Cer 18:1;O2/22:0

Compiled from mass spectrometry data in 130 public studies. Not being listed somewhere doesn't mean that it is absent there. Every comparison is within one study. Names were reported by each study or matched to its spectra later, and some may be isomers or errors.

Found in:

- blood plasma (Homo sapiens) | 18 studies
- liver (Mus musculus) | 18 studies
- blood plasma (Mus musculus) | 9 studies
- blood serum (Homo sapiens) | 4 studies
- feces (Homo sapiens) | 4 studies
- blood serum (Mus musculus) | 4 studies
- A549 cells (Homo sapiens) | 3 studies
- heart (Mus musculus) | 3 studies
- skeletal muscle (Mus musculus) | 3 studies
- blood plasma (Rattus norvegicus) | 3 studies
- Huh7 cells (Homo sapiens) | 2 studies
- Th17 cells (Homo sapiens) | 2 studies
- left ventricle (Homo sapiens) | 2 studies
- MIA PaCa-2 cells (Homo sapiens) | 2 studies
- brain (Mus musculus) | 2 studies
- brown adipose tissue (Mus musculus) | 2 studies
- white adipose tissue (Mus musculus) | 2 studies
- cecal contents (Mus musculus) | 2 studies
- bone marrow-derived macrophages (Mus musculus) | 2 studies
- basal ganglia (Mus musculus) | 2 studies
- cerebellum (Mus musculus) | 2 studies
- hippocampus (Mus musculus) | 2 studies
- hypothalamus (Mus musculus) | 2 studies
- medulla (Mus musculus) | 2 studies
- midbrain (Mus musculus) | 2 studies
- pons (Mus musculus) | 2 studies
- thalamus (Mus musculus) | 2 studies
- liver tumor (Mus musculus) | 2 studies
- cerebral cortex (Mus musculus) | 2 studies
- retina (Mus musculus) | 2 studies
- lung (Mus musculus) | 2 studies
- liver (Rattus norvegicus) | 2 studies
- feces (microbial community with Homo sapiens) | 2 studies
- blood serum (Bos taurus) | 1 study
- blood plasma (Canis lupus familiaris) | 1 study
- 17CM98 cells (Canis lupus familiaris) | 1 study
- Abram cells (Canis lupus familiaris) | 1 study
- Angus cells (Canis lupus familiaris) | 1 study
- Bliley cells (Canis lupus familiaris) | 1 study
- C2 cells (Canis lupus familiaris) | 1 study
- CML10C2 cells (Canis lupus familiaris) | 1 study
- CML6M cells (Canis lupus familiaris) | 1 study
- CMT12 cells (Canis lupus familiaris) | 1 study
- CMT27 cells (Canis lupus familiaris) | 1 study
- CTAC cells (Canis lupus familiaris) | 1 study
- Cindy-HSA cells (Canis lupus familiaris) | 1 study
- D17 cells (Canis lupus familiaris) | 1 study
- DH82 cells (Canis lupus familiaris) | 1 study
- Den-HSA cells (Canis lupus familiaris) | 1 study
- Gracie cells (Canis lupus familiaris) | 1 study
- HMPOS cells (Canis lupus familiaris) | 1 study
- Kinsey cells (Canis lupus familiaris) | 1 study
- McKinley cells (Canis lupus familiaris) | 1 study
- Moresco cells (Canis lupus familiaris) | 1 study
- Nike cells (Canis lupus familiaris) | 1 study
- OS24 cells (Canis lupus familiaris) | 1 study
- OSA8 cells (Canis lupus familiaris) | 1 study
- PARKS cells (Canis lupus familiaris) | 1 study
- SB cells (Canis lupus familiaris) | 1 study
- STSA-1 cells (Canis lupus familiaris) | 1 study
- Tyler1 cells (Canis lupus familiaris) | 1 study
- Tyler2 cells (Canis lupus familiaris) | 1 study
- Yamane cells (Canis lupus familiaris) | 1 study
- skeletal muscle (Danio rerio) | 1 study
- head (Drosophila melanogaster) | 1 study
- whole body (Haemonchus contortus) | 1 study
- HEK293 cells (Homo sapiens) | 1 study
- dried blood spots (Homo sapiens) | 1 study
- liver (Homo sapiens) | 1 study
- urine (Homo sapiens) | 1 study
- skeletal muscle (Homo sapiens) | 1 study
- dermal fibroblasts (Homo sapiens) | 1 study
- breast milk (Homo sapiens) | 1 study
- cerebrospinal fluid (Homo sapiens) | 1 study
- melanoma xenograft tumor (Homo sapiens with Mus musculus) | 1 study
- esophagus (Homo sapiens) | 1 study
- Jurkat cells (Homo sapiens) | 1 study
- activated T cell blasts (Homo sapiens) | 1 study
- bone (Homo sapiens) | 1 study
- thyroid (Homo sapiens) | 1 study
- A375 cells (Homo sapiens) | 1 study
- A549 cells (Homo sapiens with Rickettsia parkeri) | 1 study
- hippocampus (Homo sapiens) | 1 study
- umbilical cord blood plasma (Homo sapiens) | 1 study
- HCT116 spheroids (Homo sapiens) | 1 study
- HT-29 spheroids (Homo sapiens) | 1 study
- aortic valve (Homo sapiens) | 1 study
- U2OS cells (Homo sapiens) | 1 study
- MCF-7 cells (Homo sapiens) | 1 study
- T-47D cells (Homo sapiens) | 1 study
- T3M4 cells (Homo sapiens) | 1 study
- PANC-1 cells (Homo sapiens) | 1 study
- blood (Homo sapiens) | 1 study
- Hep3B cells (Homo sapiens) | 1 study
- RCC4 cells (Homo sapiens) | 1 study
- dorsolateral prefrontal cortex (Homo sapiens) | 1 study
- HT-1080 cells (Homo sapiens) | 1 study
- glioblastoma stem cells (Homo sapiens) | 1 study
- brain (Mesocricetus auratus) | 1 study
- adrenal gland (Mus musculus) | 1 study
- eye (Mus musculus) | 1 study
- feces (Mus musculus) | 1 study
- kidney (Mus musculus) | 1 study
- small intestine (Mus musculus) | 1 study
- testis (Mus musculus) | 1 study
- dorsal root ganglion (Mus musculus) | 1 study
- sciatic nerve (Mus musculus) | 1 study
- spinal cord (Mus musculus) | 1 study
- cecum (Mus musculus) | 1 study
- cecum (Mus musculus with Bacteroides thetaiotaomicron) | 1 study
- RAW264.7 cells (Mus musculus) | 1 study
- cortical neurons (Mus musculus) | 1 study
- olfactory bulb (Mus musculus) | 1 study
- blood serum (Mus musculus with Toxoplasma gondii) | 1 study
- lung (Mus musculus with Mycobacterium tuberculosis) | 1 study
- adipose tissue (Mus musculus) | 1 study
- inguinal adipose tissue (Mus musculus) | 1 study
- perigonadal adipose tissue (Mus musculus) | 1 study
- choroid/RPE (Mus musculus) | 1 study
- paw skin (Mus musculus) | 1 study
- bone marrow myeloid cells (Mus musculus) | 1 study
- heart ventricle (Mus musculus) | 1 study
- mPDAC1 cells (Mus musculus) | 1 study
- pancreatic cancer cells (Mus musculus) | 1 study
- CD4+ T cells (Mus musculus) | 1 study
- portal vein plasma (Mus musculus) | 1 study
- white adipose tissue (Myotis lucifugus) | 1 study
- blood serum (Rattus norvegicus) | 1 study
- gastrocnemius muscle (Rattus norvegicus) | 1 study
- heart (Rattus norvegicus) | 1 study
- lung (Rattus norvegicus) | 1 study
- optic tectum (Xenopus laevis) | 1 study

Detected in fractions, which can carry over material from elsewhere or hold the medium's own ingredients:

- skeletal muscle, mitochondria (Homo sapiens) | 1 study
- SH-SY5Y cells, endolysosomes (Homo sapiens) | 1 study
- U2OS cells, mitochondria (Homo sapiens) | 1 study
- U2OS cells, SMA-solubilized mitochondrial membranes (Homo sapiens) | 1 study
- spinal cord, myelin (Mus musculus) | 1 study
- RAW264.7 cells, dense microsomes (Mus musculus) | 1 study
- RAW264.7 cells, mitochondria (Mus musculus) | 1 study
- RAW264.7 cells, nucleus (Mus musculus) | 1 study
- RAW264.7 cells, plasma membrane (Mus musculus) | 1 study
- heart, mitochondria (Mus musculus) | 1 study
- skeletal muscle, mitochondria (Mus musculus) | 1 study
- kidney cortex, mitochondria (Rattus norvegicus) | 1 study

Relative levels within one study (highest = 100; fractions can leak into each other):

- Mus musculus: medulla 100, pons 95, thalamus 62, cerebellum 56, down to olfactory bulb 16

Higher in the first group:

- fibrotic vs mildly diseased section [tricuspid aortic valve tissue from female patients with fibro-calcific aortic valve disease]: 4.1-fold (n=6)
- calcific vs mildly diseased section [tricuspid aortic valve tissue from female patients with fibro-calcific aortic valve disease]: 5.1-fold (n=6)
- calcific vs mildly diseased section [tricuspid aortic valve tissue from male patients with fibro-calcific aortic valve disease]: 2-fold (n=8)
- high-fat diet with placebo vs chow diet [plasma of C57BL/6J mice from Jackson Laboratory]: 1.8-fold (n=3)
- high-fat diet with placebo vs chow diet [plasma of 129S6/SvEvTac mice from Taconic Farms]: 1.9-fold (n=4)
- high-fat diet vs chow diet, both with plain water [serum of adult male C57BL/6 mice]: 1.8-fold (n=11)
- high-fat diet vs chow diet, both with plain water [serum of adult male C57BL/6 mice]: 2.2-fold (n=11)
- TLR3 ligand (48 h) vs untreated [bone marrow-derived macrophages from male C57BL/6J mice]: 2.3-fold (n=4)
- TLR4 ligand (48 h) vs untreated [bone marrow-derived macrophages from male C57BL/6J mice]: 2.7-fold (n=4)
- TLR7 ligand (48 h) vs untreated [bone marrow-derived macrophages from male C57BL/6J mice]: 1.8-fold (n=4)
- TLR9 ligand (48 h) vs untreated [bone marrow-derived macrophages from male C57BL/6J mice]: 2.6-fold (n=4); this study has 3 more such comparisons
- TLR3 ligand (24 h) vs untreated [bone marrow-derived macrophages differentiated in culture from C57BL/6J mice]: 2.4-fold (n=4)
- TLR4 ligand (24 h) vs untreated [bone marrow-derived macrophages differentiated in culture from C57BL/6J mice]: 1.6-fold (n=4)
- TLR2 ligand (48 h) vs untreated [bone marrow-derived macrophages differentiated in culture from C57BL/6J mice]: 2.1-fold (n=4)
- TLR3 ligand (48 h) vs untreated [bone marrow-derived macrophages differentiated in culture from C57BL/6J mice]: 2-fold (n=4); this study has 3 more such comparisons
- TLR2 ligand (48 h) vs untreated, wild type [bone marrow-derived macrophages from C57BL/6J mice]: 2.3-fold (n=4)
- TLR3 ligand (48 h) vs untreated, wild type [bone marrow-derived macrophages from C57BL/6J mice]: 3-fold (n=3)
- TLR4 ligand (48 h) vs untreated, wild type [bone marrow-derived macrophages from C57BL/6J mice]: 2.9-fold (n=4)
- TLR2 ligand (48 h) vs untreated, TRIF knockout [bone marrow-derived macrophages from C57BL/6J mice]: 1.9-fold (n=4); this study has 2 more such comparisons
- TLR3 ligand (48 h) vs untreated [bone marrow-derived macrophages from C57BL/6J mice]: 2.4-fold (n=4)
- TLR4 ligand (48 h) vs untreated [bone marrow-derived macrophages from C57BL/6J mice]: 1.9-fold (n=4)
- TLR7 ligand (48 h) vs untreated [bone marrow-derived macrophages from C57BL/6J mice]: 2.1-fold (n=4)
- TLR9 ligand (48 h) vs untreated [bone marrow-derived macrophages from C57BL/6J mice]: 1.7-fold (n=4)
- TLR4 ligand (48 h) vs untreated, in MyD88 knockout [bone marrow-derived macrophages from C57BL/6J mice]: 3.3-fold (n=4)
- interferon-beta vs untreated [bone marrow-derived macrophages from C57BL/6J mice, wild-type]: 2.1-fold (n=4)
- interferon-gamma vs untreated [bone marrow-derived macrophages from C57BL/6J mice, wild-type]: 1.6-fold (n=4)
- TLR3 ligand vs untreated [bone marrow-derived macrophages from C57BL/6J mice, wild-type]: 3.1-fold (n=4)
- TLR4 ligand vs untreated [bone marrow-derived macrophages from C57BL/6J mice, wild-type]: 3.7-fold (n=4); this study has 2 more such comparisons
- 3 months after delivery vs at delivery [breast milk of lactating women]: 1.6-fold (n=44)
- Th17 differentiation vs Th0 control [CD4+ T cells from human umbilical cord blood activated with anti-CD3/anti-CD28 in culture]: 2-fold (n=4)
- metronidazole vs placebo, both on high-fat diet [cecal contents of C57BL/6J mice]: 3.2-fold (n=4)
- vancomycin vs placebo, both on high-fat diet [cecal contents of C57BL/6J mice]: 2.3-fold (n=4)
- atorvastatin (72 h) vs untreated [patient-derived dedifferentiated liposarcoma cell lines]: 1.8-fold (n=18)
- cerulenin (IC50, 48 h) vs control [human HCT 116 colorectal cancer spheroids]: 1.7-fold (n=5)
- trans-fat diet vs control diet, 8 weeks [liver of male C57BL/6 mice at 8 weeks of diet]: 2.9-fold (n=6)
- trans-fat diet vs control diet, 24 weeks [liver of male C57BL/6 mice at 24 weeks of diet]: 1.9-fold (n=6)
- high-fat diet vs control diet after lactation, control diet from mother and during lactation [liver of adult male C57BL/6JRcc mice]: 1.7-fold (n=3)
- high-fat diet for offspring vs control diet, mothers on control diet [liver of adult male C57BL/6 mice]: 2.9-fold (n=5)
- high-fat diet for mother and offspring vs control diet for both [liver of adult male C57BL/6 mice]: 2.6-fold (n=4)
- giredestrant (1 nM, 7 days) vs DMSO [human MCF-7 breast cancer cells]: 1.9-fold (n=4)
- giredestrant plus palbociclib (7 days) vs DMSO [human MCF-7 breast cancer cells]: 2.2-fold (n=4)
- giredestrant plus palbociclib (7 days) vs DMSO [human T-47D breast cancer cells]: 1.6-fold (n=4)

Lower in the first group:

- vemurafenib-resistant vs parental [human A375 melanoma cells]: 2.2-fold (n=4)
- ranolazine vs no ranolazine, in vemurafenib-resistant cells [human A375 melanoma cells]: 2.1-fold (n=4)
- 10 µM fumonisin B1 vs vehicle [human A549 lung cancer cells]: 1.9-fold (n=3)
- cirrhosis vs normal liver histology [blood plasma from adult patients undergoing surgery]: 2.1-fold (n=20)
- swim training (4 weeks) vs non-swimming [blood plasma of adult male FVB/N mice]: 2.2-fold (n=6)
- myriocin vs no myriocin, both on cis-unsaturated high-fat diet [plasma of Ldlr-/- mice fed a 60% high-fat diet for 16 weeks]: 3.5-fold (n=5)
- myriocin vs no myriocin, both on trans-unsaturated high-fat diet [plasma of Ldlr-/- mice fed a 60% high-fat diet for 16 weeks]: 5.3-fold (n=5)
- myriocin vs no myriocin, both on cis unsaturated fat high-fat diet [blood plasma of Ldlr-/- mice fed a high-fat diet]: 2.3-fold (n=9)
- myriocin vs no myriocin, both on trans unsaturated fat high-fat diet [blood plasma of Ldlr-/- mice fed a high-fat diet]: 2.2-fold (n=10)
- alkylglycerol diet vs standard chow, in non-transgenic mice [blood plasma of 26-week-old female mice]: 1.5-fold (n=11)
- acetylated LDL preload vs untreated [bone marrow-derived macrophages from male C57BL/6J mice]: 1.7-fold (n=4)
- LPS plus IFNγ vs untreated [bone marrow-derived macrophages from mice]: 1.9-fold (n=4)
- Th17 conditions vs no added cytokines, wild type [in vitro differentiated CD4+ T cells from wild-type C57BL/6 mice]: 2.6-fold (n=3)
- vegan diet vs omnivore diet [stool of healthy adult volunteers]: 4-fold (n=8)
- age 24 months vs birth [feces of infants and young children]: 4-fold (n=40)
- CMPD1 (25 µM, 14 days) persister cells vs untreated parent cells [human RKI1 patient-derived glioblastoma stem cells]: 4.3-fold (n=3)
- transverse aortic constriction vs sham, in Pla2g6 wild-type mice [hearts of adult male C57BL/6J mice]: 1.7-fold (n=4)
- infarct region 3 days after ischemia/reperfusion vs sham control [left ventricle heart tissue of mice]: 1.8-fold (n=6)
- Fads2 knockout vs wild type [liver of 8-10 week old male C57BL/6J mice]: 2.3-fold (n=3)
- cirrhosis vs normal liver [liver biopsies from human patients]: 2.3-fold (n=20)
- PFOA vs vehicle [liver of male humanized PPARa mice]: 1.8-fold (n=5)
- chronic 10% CCl4 vs olive oil control [liver of adult male mice]: 1.9-fold (n=6)
- ethanol binge (5 g/kg, 9 h) vs saline, fat-1 mice on a high-fat diet [liver of female fat-1 transgenic mice fed a high-fat diet]: 1.7-fold (n=7)
- SART1 knockout liver tumors vs wild type liver, at 18 months [liver tumors of male Alb-Cre mice aged 18 months vs livers of male Alb-Cre mice aged 18 months]: 2.9-fold (n=3)
- mdx/mTR vs wild type [tibialis anterior muscle of mice]: 2.1-fold (n=6)
- pancreatic cancer with weight loss vs control [skeletal muscle biopsies from adult patients]: 1.8-fold (n=10)

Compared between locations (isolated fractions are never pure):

- brown vs white adipose tissue [Mus musculus]: 6.1-fold higher (n=5)
- olfactory bulb vs cerebral cortex [brain regions of 92-week-old wild-type C57BL/6N mice]: 1.9-fold lower (n=15)